**Drosophila melanogaster ZnT49B, Solute carrier family 30 member 9 [A1Z935]**

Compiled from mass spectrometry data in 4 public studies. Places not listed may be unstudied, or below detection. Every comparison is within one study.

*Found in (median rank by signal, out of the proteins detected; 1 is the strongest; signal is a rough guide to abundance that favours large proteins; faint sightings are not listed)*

* head; no. 2200 of 5800 (2 studies, 2100 to 2300)
* prepupa; no. 4500 of 6900 (1 study)

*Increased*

* dissected guts of adult female Drosophila melanogaster | P. entomophila infection (16 h) vs uninfected | 1.6× (n=5)